Title: NAE 20:4

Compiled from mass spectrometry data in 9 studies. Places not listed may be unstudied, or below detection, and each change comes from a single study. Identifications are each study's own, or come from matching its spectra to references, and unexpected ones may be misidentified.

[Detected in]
blood plasma (Homo sapiens) [3 studies]
HEK293 cells (Homo sapiens) [1 study]
bronchoalveolar lavage fluid (Macaca mulatta) [1 study]
blood plasma (Macaca mulatta) [1 study]
left lung (Macaca mulatta) [1 study]
right lung (Macaca mulatta) [1 study]
trachea (Macaca mulatta) [1 study]
brown adipose tissue (Mus musculus) [1 study]
feces (Mus musculus) [1 study]
white adipose tissue (Mus musculus) [1 study]
adipose tissue (Mus musculus) [1 study]
lung (Mus musculus) [1 study]
blood plasma (Ovis aries) [1 study]
adipose tissue (Ovis aries) [1 study]
pulmonary artery (Ovis aries) [1 study]
hypothalamus (Rattus norvegicus) [1 study]

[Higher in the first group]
NAFLD vs healthy control [blood plasma of adult humans]: 2.4x (n=18)